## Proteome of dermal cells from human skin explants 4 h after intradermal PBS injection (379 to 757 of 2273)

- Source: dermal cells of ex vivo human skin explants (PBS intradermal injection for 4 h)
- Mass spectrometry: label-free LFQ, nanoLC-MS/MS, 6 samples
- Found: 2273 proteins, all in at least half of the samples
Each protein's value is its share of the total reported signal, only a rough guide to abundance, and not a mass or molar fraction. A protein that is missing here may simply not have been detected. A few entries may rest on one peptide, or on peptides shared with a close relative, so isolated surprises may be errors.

- Major vault protein (MVP) [Q14764]  170 ppm
- Probable ATP-dependent RNA helicase DDX23 (DDX23) [Q9BUQ8]  170 ppm
- Spliceosome RNA helicase DDX39B (DDX39B) [Q13838]  170 ppm
- E3 ubiquitin-protein ligase HUWE1 (HUWE1) [Q7Z6Z7]  170 ppm
- Protein tyrosine phosphatase receptor type C-associated protein (PTPRCAP) [Q14761]  170 ppm
- Cytochrome b-c1 complex subunit 2, mitochondrial (UQCRC2) [P22695]  170 ppm
- N-acetyl-D-glucosamine kinase (NAGK) [Q9UJ70]  170 ppm
- Apolipoprotein B-100 (APOB) [P04114]  170 ppm
- HLA class I histocompatibility antigen, C alpha chain (HLA-C) [P10321]  170 ppm
- Tyrosine-protein phosphatase non-receptor type substrate 1 (SIRPA/SIRPB1/SIRPG) [P78324]  170 ppm
- Serine/threonine-protein phosphatase 2A 65 kDa regulatory subunit A alpha isoform (PPP2R1A/PPP2R1B) [P30153]  170 ppm
- Glycogen phosphorylase, brain form (PYGB) [P11216]  170 ppm
- Aminopeptidase B (RNPEP) [Q9H4A4]  170 ppm
- Elongation factor Tu, mitochondrial (TUFM) [P49411]  170 ppm
- Ras-related protein Rab-11B (RAB11B/RAB11A) [Q15907]  170 ppm
- N-acetylglucosamine-6-sulfatase (GNS) [P15586]  170 ppm
- SPARC (SPARC) [P09486]  170 ppm
- Protein canopy homolog 2 (CNPY2) [Q9Y2B0]  170 ppm
- Dolichyl-diphosphooligosaccharide--protein glycosyltransferase 48 kDa subunit (DDOST) [P39656]  170 ppm
- Talin-2 (TLN2) [Q9Y4G6]  170 ppm
- PAT complex subunit CCDC47 (CCDC47) [Q96A33]  170 ppm
- HLA class II histocompatibility antigen gamma chain (CD74) [P04233]  160 ppm
- Exportin-2 (CSE1L) [P55060]  160 ppm
- Glutathione S-transferase theta-1 (GSTT1) [P30711]  160 ppm
- Cadherin-13 (CDH13) [P55290]  160 ppm
- Lon protease homolog, mitochondrial (LONP1) [P36776]  160 ppm
- Phosphoglycerate mutase 1 (PGAM1/PGAM2/PGAM4) [P18669]  160 ppm
- Keratinocyte proline-rich protein (KPRP) [Q5T749]  160 ppm
- Laminin subunit beta-2 (LAMB2) [P55268]  160 ppm
- E3 ubiquitin-protein ligase TRIM47 (TRIM47) [Q96LD4]  160 ppm
- Lysosomal alpha-glucosidase (GAA) [P10253]  160 ppm
- Early endosome antigen 1 (EEA1) [Q15075]  160 ppm
- Aldo-keto reductase family 1 member C1 (AKR1C1/AKR1C3/AKR1C2/…) [Q04828]  160 ppm
- Importin-5 (IPO5) [O00410]  160 ppm
- Serine/threonine-protein phosphatase 2A catalytic subunit alpha isoform (PPP2CA/PPP2CB) [P67775]  160 ppm
- Proteasome activator complex subunit 2 (PSME2) [Q9UL46]  160 ppm
- Plastin-3 (PLS3/PLS1) [P13797]  150 ppm
- Pyruvate dehydrogenase E1 component subunit alpha, somatic form, mitochondrial (PDHA1/PDHA2) [P08559]  150 ppm
- Eukaryotic translation initiation factor 3 subunit B (EIF3B) [P55884]  150 ppm
- Phosphoglucomutase-like protein 5 (PGM5) [Q15124]  150 ppm
- Translocon-associated protein subunit alpha (SSR1) [P43307]  150 ppm
- ADP-ribosyl cyclase/cyclic ADP-ribose hydrolase 2 (BST1) [Q10588]  150 ppm
- Ras-related protein Rab-5A (RAB5A) [P20339]  150 ppm
- Endothelial protein C receptor (PROCR) [Q9UNN8]  150 ppm
- Dipeptidyl peptidase 1 (CTSC) [P53634]  150 ppm
- Leukotriene A-4 hydrolase (LTA4H) [P09960]  150 ppm
- IgG receptor FcRn large subunit p51 (FCGRT) [P55899]  150 ppm
- Small ribosomal subunit protein RACK1 (RACK1) [P63244]  150 ppm
- 2-oxoglutarate dehydrogenase complex component E1 (OGDH/OGDHL) [Q02218]  150 ppm
- Fibronectin (FN1) [P02751]  150 ppm
- Staphylococcal nuclease domain-containing protein 1 (SND1) [Q7KZF4]  150 ppm
- Dihydropyrimidinase-related protein 3 (DPYSL3) [Q14195]  150 ppm
- Inactive C-alpha-formylglycine-generating enzyme 2 (SUMF2) [Q8NBJ7]  150 ppm
- Glutathione S-transferase P (GSTP1) [P09211]  150 ppm
- Nurim (NRM) [Q8IXM6]  140 ppm
- Adenylate kinase 2, mitochondrial (AK2) [P54819]  140 ppm
- Proteasome subunit beta type-9 (PSMB9) [P28065]  140 ppm
- Heterogeneous nuclear ribonucleoprotein U (HNRNPU) [Q00839]  140 ppm
- Thioredoxin (TXN) [P10599]  140 ppm
- Solute carrier family 25 member 3 (SLC25A3) [Q00325]  140 ppm
- cAMP-dependent protein kinase type II-alpha regulatory subunit (PRKAR2A) [P13861]  140 ppm
- Dynactin subunit 1 (DCTN1) [Q14203]  140 ppm
- Peroxisomal multifunctional enzyme type 2 (HSD17B4) [P51659]  140 ppm
- SUN domain-containing protein 2 (SUN2) [Q9UH99]  140 ppm
- Large ribosomal subunit protein uL18 (RPL5) [P46777]  140 ppm
- Ras-related C3 botulinum toxin substrate 1 (RAC1/RAC3/RAC2) [P63000]  140 ppm
- Heat shock 70 kDa protein 4 (HSPA4) [P34932]  140 ppm
- Extended synaptotagmin-2 (ESYT2) [A0FGR8]  140 ppm
- Dipeptidyl peptidase 2 (DPP7) [Q9UHL4]  140 ppm
- WD repeat-containing protein 1 (WDR1) [O75083]  140 ppm
- Protein diaphanous homolog 1 (DIAPH1) [O60610]  140 ppm
- Glutathione hydrolase 5 proenzyme (GGT5) [P36269]  140 ppm
- Surfeit locus protein 4 (SURF4) [O15260]  140 ppm
- Beta-2-syntrophin (SNTB2) [Q13425]  130 ppm
- Ras-related protein Rab-14 (RAB14) [P61106]  130 ppm
- ADP/ATP translocase 2 (SLC25A5/SLC25A31) [P05141]  130 ppm
- Cadherin-1 (CDH1) [P12830]  130 ppm
- Immunoglobulin heavy constant gamma 1 (IGHG1) [P01857]  130 ppm
- Adhesion G protein-coupled receptor E5 (ADGRE5/ADGRE2) [P48960]  130 ppm
- NADH dehydrogenase [ubiquinone] iron-sulfur protein 8, mitochondrial (NDUFS8) [O00217]  130 ppm
- Peptidyl-prolyl cis-trans isomerase FKBP9 (FKBP9) [O95302]  130 ppm
- Mannosyl-oligosaccharide glucosidase (MOGS) [Q13724]  130 ppm
- Leucyl-cystinyl aminopeptidase (LNPEP) [Q9UIQ6]  130 ppm
- N(4)-(beta-N-acetylglucosaminyl)-L-asparaginase (AGA) [P20933]  130 ppm
- Torsin-1A-interacting protein 1 (TOR1AIP1) [Q5JTV8]  130 ppm
- Transforming protein RhoA (RHOA/RHOC/RHOB) [P61586]  130 ppm
- WD40 repeat-containing protein SMU1 (SMU1) [Q2TAY7]  130 ppm
- Catenin alpha-1 (CTNNA1) [P35221]  130 ppm
- Isocitrate dehydrogenase [NADP], mitochondrial (IDH2) [P48735]  130 ppm
- Vesicle-associated membrane protein 2 (VAMP2) [P63027]  130 ppm
- COP9 signalosome complex subunit 3 (COPS3) [Q9UNS2]  130 ppm
- Rabankyrin-5 (ANKFY1) [Q9P2R3]  130 ppm
- Rho GDP-dissociation inhibitor 1 (ARHGDIA) [P52565]  130 ppm
- Programmed cell death 6-interacting protein (PDCD6IP) [Q8WUM4]  130 ppm
- Nesprin-1 (SYNE1) [Q8NF91]  130 ppm
- Eukaryotic translation initiation factor 3 subunit D (EIF3D) [O15371]  130 ppm
- Actin-binding protein WASF2 (WASF2) [Q9Y6W5]  120 ppm
- Hypoxanthine-guanine phosphoribosyltransferase (HPRT1) [P00492]  120 ppm
- Enhancer of rudimentary homolog (ERH) [P84090]  120 ppm
- Signal recognition particle receptor subunit beta (SRPRB) [Q9Y5M8]  120 ppm
- Xaa-Pro dipeptidase (PEPD) [P12955]  120 ppm
- Pterin-4-alpha-carbinolamine dehydratase (PCBD1) [P61457]  120 ppm
- Glutathione S-transferase kappa 1 (GSTK1) [Q9Y2Q3]  120 ppm
- Prolyl 3-hydroxylase 1 (P3H1) [Q32P28]  120 ppm
- ERO1-like protein alpha (ERO1A) [Q96HE7]  120 ppm
- Guanine nucleotide-binding protein G(I)/G(S)/G(T) subunit beta-2 (GNB2) [P62879]  120 ppm
- Rootletin (CROCC/CROCCP3) [Q5TZA2]  120 ppm
- Pre-B-cell leukemia transcription factor-interacting protein 1 (PBXIP1) [Q96AQ6]  120 ppm
- Endoplasmic reticulum resident protein 44 (ERP44) [Q9BS26]  120 ppm
- D-3-phosphoglycerate dehydrogenase (PHGDH) [O43175]  120 ppm
- Ras-related protein R-Ras (RRAS) [P10301]  120 ppm
- Syntaxin-7 (STX7) [O15400]  120 ppm
- Cartilage oligomeric matrix protein (COMP) [P49747]  120 ppm
- Long-chain fatty acid transport protein 3 (SLC27A3) [Q5K4L6]  120 ppm
- Citrate synthase, mitochondrial (CS) [O75390]  120 ppm
- Proteasome subunit alpha type-6 (PSMA6) [P60900]  120 ppm
- Nucleolar protein 3 (NOL3) [O60936]  120 ppm
- Heterogeneous nuclear ribonucleoprotein R (HNRNPR) [O43390]  120 ppm
- Eukaryotic translation initiation factor 3 subunit F (EIF3F) [O00303]  120 ppm
- Unconventional myosin-XVIIIa (MYO18A) [Q92614]  120 ppm
- Hemoglobin subunit gamma-1 (HBG1) [P69891]  120 ppm
- KN motif and ankyrin repeat domain-containing protein 2 (KANK2) [Q63ZY3]  120 ppm
- Actin-related protein 2/3 complex subunit 2 (ARPC2) [O15144]  110 ppm
- 26S proteasome non-ATPase regulatory subunit 6 (PSMD6) [Q15008]  110 ppm
- Protein phosphatase 3 catalytic subunit alpha (PPP3CA/PPP3CB) [Q08209]  110 ppm
- Aldehyde dehydrogenase family 16 member A1 (ALDH16A1) [Q8IZ83]  110 ppm
- Protein S100-A14 (S100A14) [Q9HCY8]  110 ppm
- T-complex protein 1 subunit eta (CCT7) [Q99832]  110 ppm
- Epidermal growth factor receptor (EGFR) [P00533]  110 ppm
- Protein Hook homolog 3 (HOOK3) [Q86VS8]  110 ppm
- Putative protein-lysine deacylase ABHD14B (ABHD14B) [Q96IU4]  110 ppm
- Ubiquilin-2 (UBQLN2) [Q9UHD9]  110 ppm
- GTPase IMAP family member 4 (GIMAP4) [Q9NUV9]  110 ppm
- Keratin, type I cytoskeletal 17 (KRT17) [Q04695]  110 ppm
- U6 snRNA-associated Sm-like protein LSm3 (LSM3) [P62310]  110 ppm
- Ras-related protein Rab-6A (RAB6A/RAB6B/RAB39A) [P20340]  110 ppm
- 26S proteasome non-ATPase regulatory subunit 5 (PSMD5) [Q16401]  110 ppm
- Coronin-1B (CORO1B) [Q9BR76]  110 ppm
- Signal peptidase complex catalytic subunit SEC11A (SEC11A) [P67812]  110 ppm
- NADH-ubiquinone oxidoreductase 75 kDa subunit, mitochondrial (NDUFS1) [P28331]  110 ppm
- ATP-dependent RNA helicase DHX15 (DHX15) [O43143]  110 ppm
- Acidic leucine-rich nuclear phosphoprotein 32 family member A (ANP32A/ANP32CP/ANP32D) [P39687]  110 ppm
- AP-1 complex subunit beta-1 (AP1B1) [Q10567]  110 ppm
- Keratin, type I cytoskeletal 15 (KRT15/KRT12) [P19012]  110 ppm
- Interleukin enhancer-binding factor 2 (ILF2) [Q12905]  110 ppm
- Glucose-6-phosphate 1-dehydrogenase (G6PD) [P11413]  110 ppm
- Complement C4-B (C4B/C4A) [P0C0L5]  110 ppm
- Proteasome subunit alpha type-7 (PSMA7/PSMA8) [O14818]  110 ppm
- Tropomyosin alpha-1 chain (TPM1) [P09493]  110 ppm
- Cytosol aminopeptidase (LAP3) [P28838]  110 ppm
- Proteasome subunit beta type-1 (PSMB1) [P20618]  110 ppm
- Four and a half LIM domains protein 1 (FHL1) [Q13642]  110 ppm
- Far upstream element-binding protein 1 (FUBP1) [Q96AE4]  110 ppm
- T-complex protein 1 subunit alpha (TCP1) [P17987]  110 ppm
- Integrin beta-2 (ITGB2) [P05107]  110 ppm
- AP-2 complex subunit alpha-1 (AP2A1) [O95782]  100 ppm
- Proteasome subunit beta type-3 (PSMB3) [P49720]  100 ppm
- Alcohol dehydrogenase class-3 (ADH5) [P11766]  100 ppm
- Vacuolar protein sorting-associated protein 26A (VPS26A) [O75436]  100 ppm
- Eosinophil peroxidase (EPX) [P11678]  100 ppm
- Sulfide:quinone oxidoreductase, mitochondrial (SQOR) [Q9Y6N5]  100 ppm
- Ras-related protein Rab-5C (RAB5C) [P51148]  100 ppm
- Alpha-aminoadipic semialdehyde dehydrogenase (ALDH7A1) [P49419]  100 ppm
- Fructose-bisphosphate aldolase C (ALDOC) [P09972]  100 ppm
- Cation-independent mannose-6-phosphate receptor (IGF2R) [P11717]  100 ppm
- Keratin, type II cytoskeletal 78 (KRT78) [Q8N1N4]  100 ppm
- Hsc70-interacting protein (ST13/ST13P4/ST13P5) [P50502]  100 ppm
- Atlastin-3 (ATL3) [Q6DD88]  100 ppm
- Ankyrin-2 (ANK2) [Q01484]  100 ppm
- Kinectin (KTN1) [Q86UP2]  100 ppm
- CD81 antigen (CD81) [P60033]  100 ppm
- Heterogeneous nuclear ribonucleoprotein A1 (HNRNPA1/HNRNPA1L2) [P09651]  100 ppm
- Multifunctional procollagen lysine hydroxylase and glycosyltransferase LH3 (PLOD3) [O60568]  99 ppm
- T-complex protein 1 subunit theta (CCT8) [P50990]  99 ppm
- Scaffold protein ILK (ILK) [Q13418]  99 ppm
- Protein O-glucosyltransferase 3 (POGLUT3) [Q7Z4H8]  99 ppm
- Protein transport protein Sec31A (SEC31A) [O94979]  98 ppm
- Sarcoplasmic/endoplasmic reticulum calcium ATPase 3 (ATP2A3) [Q93084]  98 ppm
- NADH dehydrogenase [ubiquinone] iron-sulfur protein 3, mitochondrial (NDUFS3) [O75489]  98 ppm
- Coatomer subunit gamma-1 (COPG1) [Q9Y678]  97 ppm
- Platelet-activating factor acetylhydrolase IB subunit beta (PAFAH1B1) [P43034]  97 ppm
- Fermitin family homolog 3 (FERMT3) [Q86UX7]  97 ppm
- Delta(3,5)-Delta(2,4)-dienoyl-CoA isomerase, mitochondrial (ECH1) [Q13011]  96 ppm
- Rho guanine nucleotide exchange factor 1 (ARHGEF1) [Q92888]  96 ppm
- Protein GOLM2 (GOLM2) [Q6P4E1]  96 ppm
- Cathepsin Z (CTSZ) [Q9UBR2]  95 ppm
- S-adenosylmethionine synthase isoform type-2 (MAT2A) [P31153]  95 ppm
- Cytoplasmic FMR1-interacting protein 1 (CYFIP1/CYFIP2) [Q7L576]  95 ppm
- Plakophilin-1 (PKP1) [Q13835]  94 ppm
- Alcohol dehydrogenase 1A (ADH1A/ADH1B/ADH1C) [P07327]  94 ppm
- Nucleobindin-1 (NUCB1) [Q02818]  93 ppm
- Guanine nucleotide-binding protein G(I)/G(S)/G(O) subunit gamma-2 (GNG2) [P59768]  93 ppm
- Coagulation factor V (F5) [P12259]  92 ppm
- Glutathione synthetase (GSS) [P48637]  92 ppm
- V-type proton ATPase subunit B, brain isoform (ATP6V1B2/ATP6V1B1) [P21281]  92 ppm
- Eukaryotic translation initiation factor 6 (EIF6) [P56537]  92 ppm
- Glycerol-3-phosphate dehydrogenase, mitochondrial (GPD2) [P43304]  91 ppm
- Aspartate aminotransferase, cytoplasmic (GOT1) [P17174]  91 ppm
- Spliceosome associated factor 3, U4/U6 recycling protein (SART3) [Q15020]  90 ppm
- Cytochrome b-c1 complex subunit 8 (UQCRQ) [O14949]  90 ppm
- Collectin-12 (COLEC12) [Q5KU26]  90 ppm
- Electrogenic aspartate/glutamate antiporter SLC25A12, mitochondrial (SLC25A12) [O75746]  90 ppm
- 5-hydroxymethyl-dUMP N-hydrolase (DNPH1) [O43598]  89 ppm
- Procollagen galactosyltransferase 1 (COLGALT1) [Q8NBJ5]  89 ppm
- Vesicle-associated membrane protein 5 (VAMP5) [O95183]  89 ppm
- UDP-glucose:glycoprotein glucosyltransferase 1 (UGGT1/UGGT2) [Q9NYU2]  89 ppm
- Dolichyl-diphosphooligosaccharide--protein glycosyltransferase subunit STT3A (STT3A) [P46977]  88 ppm
- Apolipoprotein A-I (APOA1) [P02647]  88 ppm
- CDGSH iron-sulfur domain-containing protein 2 (CISD2) [Q8N5K1]  88 ppm
- Alpha-adducin (ADD1/ADD2) [P35611]  88 ppm
- Non-selective voltage-gated ion channel VDAC1 (VDAC1) [P21796]  87 ppm
- Proteasome subunit beta type-5 (PSMB5) [P28074]  87 ppm
- T-complex protein 1 subunit epsilon (CCT5) [P48643]  87 ppm
- CYFIP-related Rac1 interactor B (CYRIB/CYRIA) [Q9NUQ9]  87 ppm
- Proteasome subunit beta type-2 (PSMB2) [P49721]  86 ppm
- Adenosylhomocysteinase (AHCY) [P23526]  86 ppm
- Ubiquitin-conjugating enzyme E2 variant 1 (UBE2V1/UBE2V2) [Q13404]  86 ppm
- Peptidyl-prolyl cis-trans isomerase FKBP1A (FKBP1A) [P62942]  85 ppm
- Leucine-rich repeat-containing protein 47 (LRRC47) [Q8N1G4]  85 ppm
- Large ribosomal subunit protein P1 (RPLP1) [P05386]  85 ppm
- Unconventional myosin-Ib (MYO1B/MYO1A) [O43795]  84 ppm
- GA-binding protein alpha chain (GABPA) [Q06546]  84 ppm
- Protein transport protein Sec23A (SEC23A) [Q15436]  84 ppm
- SUN domain-containing protein 1 (SUN1) [O94901]  84 ppm
- Signal transducer and activator of transcription 3 (STAT3) [P40763]  83 ppm
- Translationally-controlled tumor protein (TPT1) [P13693]  83 ppm
- U5 small nuclear ribonucleoprotein 200 kDa helicase (SNRNP200) [O75643]  83 ppm
- Catechol O-methyltransferase (COMT) [P21964]  82 ppm
- Small nuclear ribonucleoprotein Sm D1 (SNRPD1) [P62314]  82 ppm
- CD9 antigen (CD9) [P21926]  81 ppm
- Heterogeneous nuclear ribonucleoprotein D0 (HNRNPD) [Q14103]  81 ppm
- Polypyrimidine tract-binding protein 1 (PTBP1) [P26599]  81 ppm
- NADH dehydrogenase [ubiquinone] 1 alpha subcomplex subunit 13 (NDUFA13) [Q9P0J0]  81 ppm
- Vigilin (HDLBP) [Q00341]  81 ppm
- Thy-1 membrane glycoprotein (THY1) [P04216]  81 ppm
- Alpha-2-macroglobulin-like protein 1 (A2ML1) [A8K2U0]  81 ppm
- C-type mannose receptor 2 (MRC2) [Q9UBG0]  81 ppm
- Copine-1 (CPNE1) [Q99829]  81 ppm
- Small ribosomal subunit protein uS8 (RPS15A) [P62244]  80 ppm
- Ubiquitin thioesterase OTUB1 (OTUB1) [Q96FW1]  80 ppm
- Phosphoenolpyruvate carboxykinase [GTP], mitochondrial (PCK2) [Q16822]  80 ppm
- Leucine-rich repeat-containing protein 59 (LRRC59) [Q96AG4]  80 ppm
- Protein S100-A7 (S100A7/S100A7A) [P31151]  79 ppm
- ATP synthase F(0) complex subunit f, mitochondrial (ATP5MF) [P56134]  79 ppm
- Nucleolin (NCL) [P19338]  79 ppm
- Heterogeneous nuclear ribonucleoprotein M (HNRNPM) [P52272]  79 ppm
- Complement component C9 (C9) [P02748]  79 ppm
- RuvB-like 2 (RUVBL2) [Q9Y230]  78 ppm
- Farnesyl pyrophosphate synthase (FDPS) [P14324]  78 ppm
- Aspartate--tRNA ligase, cytoplasmic (DARS1) [P14868]  78 ppm
- SWI/SNF complex subunit SMARCC1 (SMARCC1) [Q92922]  78 ppm
- Leucine-rich PPR motif-containing protein, mitochondrial (LRPPRC) [P42704]  78 ppm
- Microtubule-associated protein RP/EB family member 1 (MAPRE1) [Q15691]  77 ppm
- Ras-related protein Rab-9A (RAB9A) [P51151]  77 ppm
- Parkinson disease protein 7 (PARK7) [Q99497]  76 ppm
- Electron transfer flavoprotein subunit beta (ETFB) [P38117]  76 ppm
- Emerin (EMD) [P50402]  75 ppm
- Protein phosphatase 1A (PPM1A) [P35813]  75 ppm
- Cell adhesion molecule CEACAM6 (CEACAM6) [P40199]  75 ppm
- Plasma protease C1 inhibitor (SERPING1) [P05155]  74 ppm
- Cell surface glycoprotein MUC18 (MCAM) [P43121]  74 ppm
- Large ribosomal subunit protein eL30 (RPL30) [P62888]  74 ppm
- General vesicular transport factor p115 (USO1) [O60763]  74 ppm
- Glutathione S-transferase omega-1 (GSTO1) [P78417]  74 ppm
- Heterogeneous nuclear ribonucleoprotein U-like protein 1 (HNRNPUL1) [Q9BUJ2]  73 ppm
- Non-secretory ribonuclease (RNASE2) [P10153]  73 ppm
- Programmed cell death protein 4 (PDCD4) [Q53EL6]  73 ppm
- Endophilin-B2 (SH3GLB2) [Q9NR46]  72 ppm
- ATP-dependent 6-phosphofructokinase, platelet type (PFKP) [Q01813]  72 ppm
- Cathepsin B (CTSB) [P07858]  71 ppm
- Rho-associated protein kinase 2 (ROCK2) [O75116]  71 ppm
- Phosphatidylethanolamine-binding protein 1 (PEBP1) [P30086]  71 ppm
- Poly(rC)-binding protein 2 (PCBP2) [Q15366]  70 ppm
- Tubulin polymerization-promoting protein family member 3 (TPPP3) [Q9BW30]  70 ppm
- Mitochondrial carrier homolog 2 (MTCH2) [Q9Y6C9]  70 ppm
- Creatine kinase B-type (CKB) [P12277]  70 ppm
- Threonine--tRNA ligase 1, cytoplasmic (TARS1) [P26639]  70 ppm
- Small ribosomal subunit protein uS7 (RPS5) [P46782]  70 ppm
- Nucleolar protein 58 (NOP58) [Q9Y2X3]  70 ppm
- Mitochondrial 2-oxoglutarate/malate carrier protein (SLC25A11) [Q02978]  70 ppm
- Calponin-1 (CNN1) [P51911]  70 ppm
- Apolipoprotein E (APOE) [P02649]  69 ppm
- 26S proteasome non-ATPase regulatory subunit 3 (PSMD3) [O43242]  69 ppm
- Phosphatidylinositol-binding clathrin assembly protein (PICALM/SNAP91) [Q13492]  69 ppm
- Proteasome subunit alpha type-5 (PSMA5) [P28066]  69 ppm
- Stomatin-like protein 2, mitochondrial (STOML2) [Q9UJZ1]  69 ppm
- Carboxypeptidase Q (CPQ) [Q9Y646]  69 ppm
- Dolichyl-diphosphooligosaccharide--protein glycosyltransferase subunit STT3B (STT3B) [Q8TCJ2]  69 ppm
- Protein RCC2 (RCC2) [Q9P258]  69 ppm
- Nucleophosmin (NPM1) [P06748]  68 ppm
- Eukaryotic translation initiation factor 3 subunit A (EIF3A) [Q14152]  68 ppm
- Destrin (DSTN) [P60981]  68 ppm
- Creatine kinase U-type, mitochondrial (CKMT1A/CKMT2) [P12532]  68 ppm
- Signal transducer and activator of transcription 6 (STAT6) [P42226]  67 ppm
- Thromboxane-A synthase (TBXAS1) [P24557]  67 ppm
- Deaminated glutathione amidase (NIT1) [Q86X76]  67 ppm
- L-xylulose reductase (DCXR) [Q7Z4W1]  67 ppm
- Dephospho-CoA kinase domain-containing protein (DCAKD) [Q8WVC6]  67 ppm
- Protein kinase C and casein kinase substrate in neurons protein 2 (PACSIN2) [Q9UNF0]  67 ppm
- RuvB-like 1 (RUVBL1) [Q9Y265]  66 ppm
- Plasma membrane calcium-transporting ATPase 4 (ATP2B4/ATP2B3/ATP2B2) [P23634]  66 ppm
- Serpin B6 (SERPINB6) [P35237]  66 ppm
- RNA-binding protein RO60 (RO60) [P10155]  66 ppm
- Heat shock protein 75 kDa, mitochondrial (TRAP1) [Q12931]  65 ppm
- Peripheral plasma membrane protein CASK (CASK) [O14936]  65 ppm
- Tyrosine-protein phosphatase non-receptor type 23 (PTPN23) [Q9H3S7]  65 ppm
- Microtubule-associated protein 1B (MAP1B) [P46821]  64 ppm
- Hypoxia up-regulated protein 1 (HYOU1) [Q9Y4L1]  64 ppm
- Serine/arginine-rich splicing factor 2 (SRSF2/SRSF8) [Q01130]  64 ppm
- Ras-related protein Rab-27A (RAB27A) [P51159]  63 ppm
- Isobutyryl-CoA dehydrogenase, mitochondrial (ACAD8) [Q9UKU7]  63 ppm
- Caspase-1 (CASP1) [P29466]  63 ppm
- Na(+)/H(+) exchange regulatory cofactor NHE-RF1 (NHERF1) [O14745]  63 ppm
- Ubiquitin carboxyl-terminal hydrolase 5 (USP5) [P45974]  63 ppm
- Pleiotropic regulator 1 (PLRG1) [O43660]  63 ppm
- Complement component 1 Q subcomponent-binding protein, mitochondrial (C1QBP) [Q07021]  63 ppm
- Fumarate hydratase, mitochondrial (FH) [P07954]  62 ppm
- Nucleoside diphosphate kinase 3 (NME3) [Q13232]  62 ppm
- Extracellular glycoprotein lacritin (LACRT) [Q9GZZ8]  62 ppm
- Eukaryotic translation initiation factor 2 subunit 3 (EIF2S3/EIF2S3B) [P41091]  62 ppm
- Aldehyde oxidase (AOX1) [Q06278]  62 ppm
- NADH dehydrogenase [ubiquinone] 1 beta subcomplex subunit 8, mitochondrial (NDUFB8) [O95169]  62 ppm
- 6-phosphogluconate dehydrogenase, decarboxylating (PGD) [P52209]  61 ppm
- Pre-mRNA-processing-splicing factor 8 (PRPF8) [Q6P2Q9]  61 ppm
- Glutathione S-transferase Mu 3 (GSTM3) [P21266]  61 ppm
- Adenosine 5'-monophosphoramidase HINT1 (HINT1) [P49773]  61 ppm
- Malectin (MLEC) [Q14165]  60 ppm
- Tumor necrosis factor alpha-induced protein 2 (TNFAIP2) [Q03169]  60 ppm
- Syntaxin-8 (STX8) [Q9UNK0]  60 ppm
- Ubiquinone biosynthesis protein COQ9, mitochondrial (COQ9) [O75208]  60 ppm
- ATP-dependent 6-phosphofructokinase, muscle type (PFKM) [P08237]  60 ppm
- Superoxide dismutase [Cu-Zn] (SOD1) [P00441]  59 ppm
- NADH dehydrogenase [ubiquinone] 1 beta subcomplex subunit 4 (NDUFB4) [O95168]  59 ppm
- Eukaryotic translation initiation factor 5A-1 (EIF5A/EIF5AL1/EIF5A2) [P63241]  59 ppm
- EH domain-containing protein 1 (EHD1) [Q9H4M9]  59 ppm
- Integrin alpha-7 (ITGA7) [Q13683]  59 ppm
- 14-3-3 protein theta (YWHAQ) [P27348]  59 ppm
- Pericentriolar material 1 protein (PCM1) [Q15154]  58 ppm
- Non-POU domain-containing octamer-binding protein (NONO) [Q15233]  58 ppm
- Translation initiation factor eIF2B subunit beta (EIF2B2) [P49770]  58 ppm
- Glyoxylate reductase/hydroxypyruvate reductase (GRHPR) [Q9UBQ7]  58 ppm
- Serine/arginine-rich splicing factor 3 (SRSF3) [P84103]  58 ppm
- Splicing factor, proline- and glutamine-rich (SFPQ) [P23246]  58 ppm
- Protein phosphatase 1G (PPM1G) [O15355]  58 ppm
- Golgin subfamily A member 3 (GOLGA3) [Q08378]  58 ppm
- Integrin alpha-1 (ITGA1) [P56199]  58 ppm
- Ubiquitin carboxyl-terminal hydrolase 9X (USP9X/USP9Y) [Q93008]  58 ppm
- Ribose-phosphate pyrophosphokinase 1 (PRPS1/PRPS2/PRPS1L1) [P60891]  57 ppm
- Galectin-3-binding protein (LGALS3BP) [Q08380]  57 ppm
- ATP synthase peripheral stalk subunit d, mitochondrial (ATP5PD) [O75947]  57 ppm
- Beta-hexosaminidase subunit beta (HEXB) [P07686]  57 ppm
- Transportin-1 (TNPO1) [Q92973]  57 ppm
- Short-chain specific acyl-CoA dehydrogenase, mitochondrial (ACADS) [P16219]  56 ppm
- Serine/arginine-rich splicing factor 1 (SRSF1) [Q07955]  56 ppm
- Protein S100-A11 (S100A11) [P31949]  56 ppm
- Inverted formin-2 (INF2) [Q27J81]  56 ppm
- Eukaryotic translation initiation factor 4 gamma 1 (EIF4G1/EIF4G3) [Q04637]  56 ppm
- Vacuolar protein sorting-associated protein 28 homolog (VPS28) [Q9UK41]  56 ppm
- Ras-related protein Rab-10 (RAB10/RAB13/RAB15) [P61026]  56 ppm
- Catenin beta-1 (CTNNB1) [P35222]  56 ppm
- Trifunctional enzyme subunit alpha, mitochondrial (HADHA) [P40939]  56 ppm
- Golgi-specific brefeldin A-resistance guanine nucleotide exchange factor 1 (GBF1) [Q92538]  56 ppm
- Echinoderm microtubule-associated protein-like 4 (EML4) [Q9HC35]  56 ppm
- Adenosylhomocysteinase 3 (AHCYL2) [Q96HN2]  55 ppm
- 5'(3')-deoxyribonucleotidase, cytosolic type (NT5C) [Q8TCD5]  55 ppm
- Septin-7 (SEPTIN7) [Q16181]  55 ppm
- Coatomer subunit epsilon (COPE) [O14579]  54 ppm
- Serine/threonine-protein phosphatase PP1-alpha catalytic subunit (PPP1CA/PPP1CC) [P62136]  54 ppm
- Isocitrate dehydrogenase [NAD] subunit alpha, mitochondrial (IDH3A) [P50213]  54 ppm
- Large ribosomal subunit protein uL10 (RPLP0/RPLP0P6) [P05388]  54 ppm
- Major facilitator superfamily domain-containing protein 10 (MFSD10) [Q14728]  54 ppm
- Lactoylglutathione lyase (GLO1) [Q04760]  54 ppm
- Sarcoplasmic/endoplasmic reticulum calcium ATPase 2 (ATP2A2/ATP2A1) [P16615]  54 ppm
- ATP-dependent DNA helicase Q1 (RECQL) [P46063]  54 ppm
- Intermembrane lipid transfer protein VPS13C (VPS13C) [Q709C8]  54 ppm
- Prostaglandin G/H synthase 1 (PTGS1) [P23219]  54 ppm
- Polyunsaturated fatty acid lipoxygenase ALOX15 (ALOX15) [P16050]  53 ppm
- Heterogeneous nuclear ribonucleoprotein Q (SYNCRIP) [O60506]  53 ppm
- Histidine-rich glycoprotein (HRG) [P04196]  53 ppm